# Mus musculus Nudt16 U8 snoRNA-decapping enzyme

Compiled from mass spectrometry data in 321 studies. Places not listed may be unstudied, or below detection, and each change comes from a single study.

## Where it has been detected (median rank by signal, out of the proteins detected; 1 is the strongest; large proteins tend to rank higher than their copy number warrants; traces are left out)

peritoneal macrophages; #1200 of 6800 (1 study)
tendon; #1200 of 3600 (1 study)
muscle-tendon junction; #1100 of 3400 (1 study)
thymus; #1700 of 7800 (3 studies, 1600 to 2500)
marginal zone B cells; #1500 of 4900 (1 study)
splenic marginal zone B cells; #1500 of 4900 (1 study)
intestine; #2000 of 7600 (3 studies, 1800 to 2400)
skeletal muscle; #1400 of 3700 (11 studies, middle half 1300 to 1800)
jejunum; #2000 of 7600 (2 studies, 1600 to 2500)
peripheral nerve; #1300 of 2900 (1 study)
splenic red pulp macrophages; #1900 of 6400 (1 study)
alveolar macrophages; #1500 of 4000 (1 study)
soleus muscle; #1600 of 4500 (6 studies, 1000 to 2500)
microglia; #2000 of 6100 (8 studies, middle half 1700 to 2200)
mammary xenograft tumor (Homo sapiens with Mus musculus); #2300 of 8100 (1 study)
spleen T cells; #1500 of 3300 (1 study)
mini-oocytes; #2100 of 6000 (1 study)
lens fiber cells; #1300 of 2300 (1 study)
B cells; #2200 of 6800 (2 studies, 1800 to 2700)
hematopoietic stem cells; #1900 of 5100 (2 studies, 1000 to 2900)
quadriceps muscle; #1800 of 4200 (2 studies, 1700 to 1900)
C2C12 cells; #2200 of 6100 (2 studies, 2000 to 2400)
T cells; #2200 of 6100 (3 studies, 1700 to 2700)
CD4+ T cells; #2300 of 6600 (8 studies, middle half 1700 to 2900)
lung; #2300 of 6300 (13 studies, middle half 2100 to 3000)
proximal colon; #2300 of 5900 (1 study)
rectus femoris muscle; #1500 of 2700 (1 study)
tibialis anterior muscle; #1500 of 2400 (2 studies, 970 to 1900)
gastrocnemius muscle; #1700 of 3400 (5 studies, 840 to 2000)
spleen; #2400 of 6300 (12 studies, middle half 1800 to 3000)
forearm bone; #2400 of 6400 (1 study)
large intestine; #2600 of 7300 (1 study)
small intestine; #2400 of 6000 (2 studies, 2100 to 2700)
spinal cord stem cell cultures; #2200 of 4900 (1 study)
lung fibroblasts; #2600 of 7100 (1 study)
cortex; #2500 of 6700 (1 study)
muscle; #1800 of 3500 (2 studies, 1700 to 2000)
Ba/F3 cells; #2300 of 5300 (2 studies, 1900 to 2700)
spleen B cells; #2400 of 5900 (2 studies)
C2C12 myotubes; #1900 of 3600 (1 study)
activated CD4+ T cells; #2100 of 4600 (2 studies, 1600 to 2700)
pancreas; #2600 of 7000 (3 studies, 1700 to 2800)
skin; #2400 of 5400 (2 studies, 1300 to 3500)
CD8+ T cells; #2700 of 6800 (8 studies, middle half 2000 to 4300)
distal colon; #2500 of 6000 (1 study)
subcutaneous white adipose tissue; #2500 of 6100 (3 studies, 2200 to 2800)
naive CD4+ T cells; #2000 of 3800 (3 studies, 1900 to 2200)
pelvis; #2600 of 6100 (1 study)
brain endothelial cells; #2800 of 7200 (1 study)
subcutaneous adipose tissue; #2600 of 6200 (2 studies, 2200 to 3000)
cortical thymic epithelial cells; #1800 of 2900 (1 study)
aorta; #2200 of 4400 (3 studies, 1600 to 2600)
visceral adipose tissue; #2600 of 6300 (2 studies, 2400 to 2900)
adipose tissue; #2700 of 6500 (1 study)
brain; #2600 of 6000 (24 studies, middle half 2500 to 3400)
colon; #2200 of 4400 (8 studies, middle half 1900 to 2600)
ileum; #2700 of 6100 (1 study)
T-cell blasts; #2200 of 4100 (1 study)
stomach; #3100 of 7700 (3 studies, 3000 to 3400)
epididymal white adipose tissue; #2600 of 5500 (4 studies, 1700 to 3300)
astrocytes; #2900 of 6800 (2 studies, 2100 to 3700)
liver sinusoidal endothelial cells; #2800 of 6500 (1 study)
striatum; #2700 of 5700 (3 studies, 2500 to 3300)
pancreatic islets; #3000 of 7200 (4 studies, 2700 to 5600)
activated B cells; #3100 of 7800 (2 studies, 3100 to 3200)
glomerulus; #2800 of 6300 (1 study)
skin fibroblasts; #2600 of 5400 (1 study)
nucleus accumbens; #2700 of 5400 (1 study)
pancreatic ductal adenocarcinoma xenograft (Homo sapiens with Mus musculus); #1900 of 2800 (1 study)
femur; #2900 of 6200 (1 study)
olfactory bulb; #1900 of 2800 (1 study)
liver; #2700 of 5300 (60 studies, middle half 2100 to 3000)
hypothalamus; #2900 of 6300 (5 studies, 1200 to 4100)
hippocampus; #2800 of 5800 (17 studies, middle half 2100 to 3500)
bone marrow; #3300 of 7600 (2 studies)
bone marrow-derived macrophages; #3100 of 6500 (3 studies, 2300 to 4100)
cortical cultures (Mus musculus with Human alphaherpesvirus 1); #2400 of 4100 (1 study)
lung neutrophils; #2500 of 4200 (1 study)
Th17 cells; #2600 of 4600 (2 studies, 2000 to 3200)
cortical cultures; #2500 of 4200 (1 study)
cytotoxic T cells; #3200 of 6600 (5 studies, 3000 to 4100)
cardiomyocytes; #3000 of 5800 (2 studies, 2500 to 3400)
gonadal adipose tissue; #3200 of 6400 (1 study)
bone marrow pro/pre-B cells; #2600 of 4200 (1 study)
full-grown oocytes; #2600 of 4200 (1 study)
left ventricle; #2900 of 5100 (2 studies, 2500 to 3300)
naive CD8+ T cells; #2600 of 4300 (1 study)
cultured microglia; #3400 of 7000 (1 study)
midbrain; #2900 of 5100 (1 study)
forebrain; #3600 of 7600 (1 study)
heart; #2900 of 4900 (10 studies, middle half 2600 to 3300)
right ventricle; #2800 of 4800 (2 studies, 2800 to 2900)
heart left ventricle; #2700 of 4200 (1 study)
activated splenocytes; #3000 of 5000 (1 study)
Hepa 1-6 cells; #2800 of 4500 (1 study)
hematopoietic progenitor cells; #3400 of 6600 (1 study)
thoracic aorta; #3700 of 7900 (1 study)
spinal cord macrophages; #3800 of 8400 (1 study)
preosteoclasts; #3100 of 5600 (1 study)
thalamus; #4000 of 8800 (1 study)
fibroblasts; #3800 of 7900 (1 study)
cerebral cortex; #3500 of 6900 (6 studies, 2800 to 5700)
round spermatids; #3600 of 7000 (1 study)
alveolar type 2 cells; #2600 of 3700 (1 study)
intestinal epithelial cells; #3600 of 7300 (1 study)
brown adipose tissue; #3300 of 6000 (4 studies, 2900 to 3800)
cerebellum; #3500 of 6500 (4 studies, 2800 to 3800)
lung tumor; #3300 of 5500 (1 study)
RAW264.7 cells; #3100 of 5100 (4 studies, 1700 to 3700)
γδT17 cells; #3400 of 6100 (1 study)
sciatic nerve; #3500 of 6400 (5 studies, 1900 to 4100)
pericytes; #3100 of 5000 (1 study)
testis; #3600 of 6600 (6 studies, 2000 to 4200)
mast cells; #3600 of 6600 (1 study)
diaphragm; #3500 of 6100 (1 study)
cecum; #2900 of 4200 (1 study)
neocortex; #3200 of 5100 (1 study)
kidney glomerulus; #4300 of 8800 (1 study)
gonadal white adipocytes; #4100 of 7600 (1 study)
kidney; #3800 of 6600 (11 studies, middle half 3400 to 4100)
B16 cells; #3500 of 5600 (1 study)
hepatocytes; #4100 of 7600 (3 studies, 1200 to 5000)
peritoneal mast cells; #3200 of 4700 (1 study)
peritoneal exudate cells; #3300 of 4700 (1 study)
small intestine epithelium; #3300 of 4900 (1 study)
neuroblastoma tumor; #4300 of 8200 (2 studies, 3700 to 5000)
ovary; #4300 of 7900 (1 study)
calvarial osteoblasts; #3400 of 4800 (1 study)
spermatogonia; #3800 of 5900 (2 studies, 3200 to 4500)
retina; #4100 of 6900 (2 studies, 3600 to 4700)
immortalized bone marrow-derived macrophages; #4000 of 6300 (1 study)
colon epithelium (Mus musculus with Citrobacter rodentium); #4100 of 6300 (1 study)
glomeruli; #5100 of 9700 (1 study)
prefrontal cortex; #4100 of 6300 (2 studies, 4000 to 4200)
AML cells; #3900 of 5600 (1 study)
spermatocytes; #4500 of 7000 (1 study)
B16-F10 cells; #4700 of 7400 (1 study)
embryonic fibroblasts; #4500 of 6800 (3 studies, 2900 to 5300)
podocytes; #4800 of 7400 (1 study)
colon epithelial cells; #4700 of 7300 (2 studies, 4300 to 5200)
primary neurons; #5400 of 9200 (1 study)
bone marrow inflammatory monocytes; #4600 of 6700 (1 study)
MIN6 cells; #5200 of 8300 (1 study)
BV-2 cells; #5300 of 8100 (1 study)
blood progenitor cells; #5300 of 8300 (1 study)
Th2 cells; #5000 of 7200 (1 study)
hepatoma cells; #5600 of 8600 (1 study)
cortical neurons; #5900 of 8600 (1 study)

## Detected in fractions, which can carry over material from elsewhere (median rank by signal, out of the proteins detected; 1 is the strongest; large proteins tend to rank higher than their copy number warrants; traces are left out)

bone marrow, cytoplasm; #1300 of 7300 (1 study)
bone marrow, membranes; #1700 of 8500 (1 study)
gonadal white adipocytes, culture medium; #1800 of 6900 (1 study)
liver, nuclear extract; #1800 of 6500 (1 study)

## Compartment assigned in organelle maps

cytoplasm; liver

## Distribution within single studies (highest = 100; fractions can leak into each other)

spleen 100, thymus 73
microglia 100, cultured microglia 26, BV-2 cells 9
skeletal muscle 100, large intestine 66, subcutaneous white adipose tissue 57, small intestine 56, down to heart 26
fractions of neural stem cells: cytosol 100, whole 53, nucleus 15

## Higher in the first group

rapamycin vs no rapamycin, both with anti-IgM + anti-CD40 + IL-4, in primary B cells from mouse lymph nodes, activated in culture: 1.6-fold (n=3)
4 weeks high-fat diet then 4 weeks chow vs 8 weeks regular chow, in epididymal visceral white adipose tissue of mice: 3-fold (n=5)
heterozygous Chchd10 mutant knock-in vs wild type, in heart tissue of mice: 1.7-fold (n=4)
differentiated enterocyte-like state (Wnt inhibition with IWP-2) vs crypt-like state (Wnt stimulation with CHIR99021), in mini-gut organoids grown from mouse Lgr5+ intestinal stem cells in Matrigel: 2.8-fold (n=3)
differentiated (Wnt inhibition, IWP-2) vs crypt-like (Wnt stimulation, CHIR99021), in mini-gut organoids grown in Matrigel from mouse Lgr5+ intestinal stem cells: 2.7-fold (n=3)
old (20 months) vs young (3 months), in left ventricle of male C57BL/6J mice: 1.8-fold (n=5)
NPLC0393 vs no NPLC0393, both with CCl4, in liver of male C57BL/6 mice: 1.3-fold (n=3)
4F mini-oocytes (day 21) vs in vivo fully grown oocytes, in oocyte-like cells (mini-oocytes) induced in culture from mouse embryonic stem cells vs fully grown oocytes collected from ovaries of mice: 2.1-fold (n=3)
8F mini-oocytes (day 21) vs in vivo fully grown oocytes, in oocyte-like cells (mini-oocytes) induced in culture from mouse embryonic stem cells vs fully grown oocytes collected from ovaries of mice: 3-fold (n=3)
E15.5 vs E14, in neocortex lysate of CD-1 mice: 1.8-fold (n=3)
4 weeks vs 1 week of age, in spleen of C57BL/6J mice: 1.7-fold (n=10)

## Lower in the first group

LPS + IL-4 stimulation vs naive, in primary B cells from mouse lymph nodes, activated in culture: 2.1-fold (n=3)
activated vs naive, in primary B cells from mouse lymph nodes: 2.3-fold (n=3)
LPS and IL-4 (24 h) vs naive, in CD19+ B cells sorted from lymph nodes of adult C57BL/6 mice: 2.6-fold (n=3)
anti-CD40 (40 h) vs naive, in B cells purified from lymph nodes of adult C57BL/6 mice: 1.8-fold (n=3)
anti-CD40 + IL-4 (40 h) vs naive, in B cells purified from lymph nodes of adult C57BL/6 mice: 3.7-fold (n=3)
anti-IgM (40 h) vs naive, in B cells purified from lymph nodes of adult C57BL/6 mice: 3.6-fold (n=3)
anti-IgM + anti-CD40 (40 h) vs naive, in B cells purified from lymph nodes of adult C57BL/6 mice: 4.2-fold (n=3); this study has 2 more such comparisons
CD3/CD28 activation for 24 h vs non-stimulated, empty vector, in primary CD4+ T cells from mice transduced with an empty vector: 1.5-fold (n=4)
CD3/CD28 activation for 48 h vs non-stimulated, empty vector, in primary CD4+ T cells from mice transduced with an empty vector: 2.5-fold (n=4)
CD3/CD28 stimulation for 48 h vs not stimulated, Foxk1 knockout, in CD8+ T cells from wild-type mice: 3.8-fold (n=4)
CYLD-deficient vs wild-type, day 4 of reprogramming, in mouse embryonic fibroblasts and early iPSC colonies during reprogramming with Yamanaka factors: quantified only in WT day 4 (n=3)
Pam3CSK4 (100 ng/mL, 6 h) vs untreated, in immortalized bone-marrow-derived macrophages from mice: 4.6-fold (n=3)
LPS (24 h) vs untreated, in immortalized mouse macrophages (wild type): 3.2-fold (n=3)
wild-type Citrobacter rodentium infection vs uninfected, in intestinal epithelial cells isolated from the colon of mice: 1.8-fold (n=2)
CCl4 vs olive oil control, in liver of male C57BL/6 mice: 1.4-fold (n=3)
HPRT1 DsiRNA lipid nanoparticles vs no lipid nanoparticles, LDLR knockout, in liver of mice: 1.6-fold (n=3)
Ndufs4 knockout vs non-targeting control, in allograft tumors of mouse melanoma cells grown in C57BL/6 mice: 1.5-fold (n=4)
24 h activation with anti-CD3/CD28 vs resting, young mice, in naive CD4+ T cells purified from spleens of mice: 1.9-fold (n=3)
zygotene vs leptotene spermatocytes, in sorted male germ cells from mouse testis: 1.5-fold (n=3)

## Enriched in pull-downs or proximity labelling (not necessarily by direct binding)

microcystin-LR beads vs empty beads, double knockout cells, in microcystin-LR bead pull-downs from mouse embryonic fibroblasts: 7.4-fold (n=3)
BIN1 isoform 1-TurboID vs cytosolic TurboID proximity labeling, in streptavidin pull-downs of TurboID-biotinylated proteins from hippocampus-cortex of adult C57BL/6J mice expressing TurboID in neurons after 5 days of biotin in drinking water: 2.4-fold (n=9)
B2 SINE 5' fragment RNA pull-down vs biotin-only pull-down, in sciatic nerve axoplasm of mice, pulled down with biotinylated RNA: 3-fold (n=3)
B2 SINE 3' fragment RNA pull-down vs biotin-only pull-down, in sciatic nerve axoplasm of mice, pulled down with biotinylated RNA: 3.1-fold (n=3)

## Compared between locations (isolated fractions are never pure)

kidney vs liver, ZT7, in Mus musculus nuclear extract: 2.1-fold lower (n=3)
nucleus vs cytosol, in mouse neural stem cells: 4.3-fold lower (n=4)
pDC vs cDC1, in Mus musculus: 2-fold higher (n=4)
pDC vs cDC2, in Mus musculus: 2.4-fold higher (n=4)
exosomes vs parental cell lysate, in Mus musculus T-cell blasts: 11-fold lower (n=3)
thymus vs spleen, in Mus musculus: 1.6-fold lower (n=3)